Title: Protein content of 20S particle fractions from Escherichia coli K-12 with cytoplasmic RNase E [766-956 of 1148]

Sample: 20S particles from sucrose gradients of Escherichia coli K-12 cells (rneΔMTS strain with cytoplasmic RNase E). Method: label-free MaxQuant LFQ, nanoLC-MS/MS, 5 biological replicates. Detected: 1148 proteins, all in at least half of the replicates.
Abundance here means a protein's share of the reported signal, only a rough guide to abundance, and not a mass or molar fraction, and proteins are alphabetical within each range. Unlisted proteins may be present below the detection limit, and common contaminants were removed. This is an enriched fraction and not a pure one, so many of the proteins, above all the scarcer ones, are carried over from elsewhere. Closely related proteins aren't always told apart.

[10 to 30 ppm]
symbol	name	annotated_in
aas	Bifunctional protein Aas	cell inner membrane
accD	Acetyl-coenzyme A carboxylase carboxyl transferase subunit beta	cytoplasm
ahr	Aldehyde reductase Ahr	
alaA	Glutamate-pyruvate aminotransferase AlaA	cytoplasm
ansA	L-asparaginase 1	cytoplasm
apbE	FAD:protein FMN transferase	cell inner membrane
aroA	3-phosphoshikimate 1-carboxyvinyltransferase	cytoplasm
aroE	Shikimate dehydrogenase (NADP(+))	
cadA	Inducible lysine decarboxylase	cytoplasm
cmoB	tRNA U34 carboxymethyltransferase	
cnoX	Chaperedoxin	
cpoB	Cell division coordinator CpoB	periplasm
csdA	Cysteine desulfurase CsdA	
cspC	Cold shock-like protein CspC	cytoplasm
cspD	Cold shock-like protein CspD	cytoplasm
curA	NADPH-dependent curcumin reductase	
cydD	Glutathione/L-cysteine transport system ATP-binding/permease protein CydD	cell inner membrane
cysJ	Sulfite reductase [NADPH] flavoprotein alpha-component	
dadA	D-amino acid dehydrogenase	cell inner membrane
degS	Serine endoprotease DegS	cell inner membrane
dhaM	PEP-dependent dihydroxyacetone kinase, phosphoryl donor subunit DhaM	
dnaE	DNA polymerase III subunit alpha	cytoplasm
dsbB	Disulfide bond formation protein B	cell inner membrane
dsbC	Thiol:disulfide interchange protein DsbC	periplasm
elyC	Envelope biogenesis factor ElyC	cell inner membrane
exbD	Biopolymer transport protein ExbD	cell inner membrane
exuR	Exu regulon transcriptional regulator	
fdx	2Fe-2S ferredoxin	
feoB	Fe(2+) transporter FeoB	cell inner membrane
folA	Dihydrofolate reductase	
folD	Bifunctional protein FolD	
frsA	Esterase FrsA	
ftsA	Cell division protein FtsA	cell inner membrane
ftsE	Cell division ATP-binding protein FtsE	cell inner membrane
galE	UDP-glucose 4-epimerase	
galK	Galactokinase	cytoplasm
ghrB	Glyoxylate/hydroxypyruvate reductase B	cytoplasm
glgC	Glucose-1-phosphate adenylyltransferase	
glpT	Glycerol-3-phosphate transporter	cell inner membrane
glpX	Fructose-1,6-bisphosphatase 1 class 2	cytoplasm
gpr	L-glyceraldehyde 3-phosphate reductase	
gpsA	Glycerol-3-phosphate dehydrogenase [NAD(P)+]	cytoplasm
greB	Transcription elongation factor GreB	
grxC	Glutaredoxin 3	
guaC	GMP reductase	
hemC	Porphobilinogen deaminase	
hemE	Uroporphyrinogen decarboxylase	cytoplasm
hemH	Ferrochelatase	cytoplasm
hemY	Protein HemY	cell inner membrane
hflX	GTPase HflX	cytoplasm
hisJ	Histidine-binding periplasmic protein	periplasm
hscB	Co-chaperone protein HscB	
hslJ	Heat shock protein HslJ	
hxpB	Hexitol phosphatase B	
ispB	Octaprenyl diphosphate synthase	
lgt	Phosphatidylglycerol--prolipoprotein diacylglyceryl transferase	cell inner membrane
lolA	Outer-membrane lipoprotein carrier protein	periplasm
lolE	Lipoprotein-releasing system transmembrane protein LolE	cell inner membrane
ltaE	Low specificity L-threonine aldolase	
lysC	Lysine-sensitive aspartokinase 3	
malE	Maltose/maltodextrin-binding periplasmic protein	periplasm
manY	PTS system mannose-specific EIIC component	cell inner membrane
mdtA	Multidrug resistance protein MdtA	cell inner membrane
mdtP	Multidrug resistance outer membrane protein MdtP	cell outer membrane
metI	D-methionine transport system permease protein MetI	cell inner membrane
minC	Septum site-determining protein MinC	
minD	Septum site-determining protein MinD	cell inner membrane
minE	Cell division topological specificity factor	
mltA	Membrane-bound lytic murein transglycosylase A	cell outer membrane
mltB	Membrane-bound lytic murein transglycosylase B	cell outer membrane
moaC	Cyclic pyranopterin monophosphate synthase	
modA	Molybdate-binding protein ModA	periplasm
mppA	Periplasmic murein peptide-binding protein MppA	periplasm
mscK	Mechanosensitive channel MscK	cell inner membrane
msrC	Free methionine-R-sulfoxide reductase	
murB	UDP-N-acetylenolpyruvoylglucosamine reductase	cytoplasm
murF	UDP-N-acetylmuramoyl-tripeptide--D-alanyl-D-alanine ligase	cytoplasm
nagA	N-acetylglucosamine-6-phosphate deacetylase	
nagZ	Beta-hexosaminidase	cytoplasm
narP	Nitrate/nitrite response regulator protein NarP	
nfo	Endonuclease 4	
nuoE	NADH-quinone oxidoreductase subunit E	
nuoI	NADH-quinone oxidoreductase subunit I	cell inner membrane
ompX	Outer membrane protein X	cell outer membrane
oppC	Oligopeptide transport system permease protein OppC	cell inner membrane
panZ	PanD regulatory factor	
parE	DNA topoisomerase 4 subunit B	
patD	Gamma-aminobutyraldehyde dehydrogenase	
pepA	Cytosol aminopeptidase	
pfkB	ATP-dependent 6-phosphofructokinase isozyme 2	
plaP	Low-affinity putrescine importer PlaP	cell inner membrane
pncB	Nicotinate phosphoribosyltransferase	
pntA	NAD(P) transhydrogenase subunit alpha	cell inner membrane
pntB	NAD(P) transhydrogenase subunit beta	cell inner membrane
ppsA	Phosphoenolpyruvate synthase	
prmA	Ribosomal protein L11 methyltransferase	cytoplasm
proB	Glutamate 5-kinase	cytoplasm
proW	Glycine betaine/proline betaine transport system permease protein ProW	cell inner membrane
proXp-y	Multifunctional Ser/Thr-tRNA deacylase ProXp-y	cytoplasm
pspA	Phage shock protein A	cytoplasm and cell inner membrane
purC	Phosphoribosylaminoimidazole-succinocarboxamide synthase	
pxpC	5-oxoprolinase subunit C	
pyrE	Orotate phosphoribosyltransferase	
qorA	Quinone oxidoreductase 1	
queC	7-cyano-7-deazaguanine synthase	
queE	7-carboxy-7-deazaguanine synthase	
ratA	Ribosome association toxin RatA	
rbsA	Ribose import ATP-binding protein RbsA	cell inner membrane
rbsC	Ribose import permease protein RbsC	cell inner membrane
rcnB	Nickel/cobalt homeostasis protein RcnB	periplasm
rcsB	Transcriptional regulatory protein RcsB	
rcsD	Phosphotransferase RcsD	cell inner membrane
rdsA	Ribosomal RNA dihydrouridine synthase	
ribA	GTP cyclohydrolase-2	
ribD	Riboflavin biosynthesis protein RibD	
rnt	Ribonuclease T	
rob	Right origin-binding protein	
rpe	Ribulose-phosphate 3-epimerase	
rpoN	RNA polymerase sigma-54 factor	
rpoZ	DNA-directed RNA polymerase subunit omega	
rsgA	Small ribosomal subunit biogenesis GTPase RsgA	cytoplasm
rsmG	Ribosomal RNA small subunit methyltransferase G	cytoplasm
rsmI	Ribosomal RNA small subunit methyltransferase I	cytoplasm
secY	Protein translocase subunit SecY	cell inner membrane
seqA	Negative modulator of initiation of replication	cytoplasm
serA	D-3-phosphoglycerate dehydrogenase	
slt	Soluble lytic murein transglycosylase	periplasm
slyA	Transcriptional regulator SlyA	
sodC	Superoxide dismutase [Cu-Zn]	periplasm
solA	N-methyl-L-tryptophan oxidase	
speD	S-adenosylmethionine decarboxylase proenzyme	
speG	Spermidine N(1)-acetyltransferase	cytoplasm
sppA	Protease 4	cell inner membrane
sthA	Soluble pyridine nucleotide transhydrogenase	cytoplasm
tatC	Sec-independent protein translocase protein TatC	cell inner membrane
tatE	Sec-independent protein translocase protein TatE	cell inner membrane
thiB	Thiamine-binding periplasmic protein	periplasm
thrC	Threonine synthase	
tmk	Thymidylate kinase	
treC	Trehalose-6-phosphate hydrolase	cytoplasm
trhO	tRNA uridine(34) hydroxylase	
trmL	tRNA (cytidine(34)-2'-O)-methyltransferase	cytoplasm
tsaB	tRNA threonylcarbamoyladenosine biosynthesis protein TsaB	cytoplasm
tsaE	tRNA threonylcarbamoyladenosine biosynthesis protein TsaE	cytoplasm
tyrB	Aromatic-amino-acid aminotransferase	cytoplasm
tyrR	HTH-type transcriptional regulatory protein TyrR	cytoplasm
ubiG	Ubiquinone biosynthesis O-methyltransferase	cytoplasm
ucpA	Oxidoreductase UcpA	
udk	Uridine kinase	cytoplasm
ung	Uracil-DNA glycosylase	cytoplasm
uxaC	Uronate isomerase	
uxuB	D-mannonate oxidoreductase	
waaC	Lipopolysaccharide heptosyltransferase 1	cell inner membrane
yaeH	UPF0325 protein YaeH	
ybeL	Uncharacterized protein YbeL	
ybhB	UPF0098 protein YbhB	cytoplasm
ybhG	UPF0194 membrane protein YbhG	periplasm
ybiB	Uncharacterized protein YbiB	
yccU	Uncharacterized protein YccU	
ycdX	Probable phosphatase YcdX	
ycfH	Uncharacterized metal-dependent hydrolase YcfH	
ychN	Protein YchN	
ydbK	Probable pyruvate-flavodoxin oxidoreductase	
ydcF	Protein YdcF	
ydfG	NADP-dependent 3-hydroxy acid dehydrogenase YdfG	
yecA	Uncharacterized protein YecA	
yecD	Isochorismatase family protein YecD	
yeeZ	Protein YeeZ	
yehS	Uncharacterized protein YehS	
yeiR	Zinc chaperone YeiR	
yfaY	NMN amidohydrolase-like protein YfaY	
yfcD	Uncharacterized Nudix hydrolase YfcD	
yfcE	Phosphodiesterase YfcE	
yfcZ	UPF0381 protein YfcZ	
yffS	Uncharacterized protein YffS	
yfhM	Alpha-2-macroglobulin	cell inner membrane
ygaP	Thiosulfate sulfurtransferase YgaP	cell inner membrane
yggN	Uncharacterized protein YggN	
yggS	Pyridoxal phosphate homeostasis protein	
yghA	Uncharacterized oxidoreductase YghA	
ygiB	UPF0441 protein YgiB	
ygiC	Putative acid--amine ligase YgiC	
ygiM	Uncharacterized protein YgiM	membrane
ygiW	Protein YgiW	periplasm
yhhX	Uncharacterized oxidoreductase YhhX	
yhjG	AsmA family protein YhjG	cell inner membrane
ylaC	Inner membrane protein YlaC	cell inner membrane
yojI	ABC transporter ATP-binding/permease protein YojI	cell inner membrane
yqjG	Glutathionyl-hydroquinone reductase YqjG	
yqjI	Transcriptional regulator YqjI	
zapA	Cell division protein ZapA	cytoplasm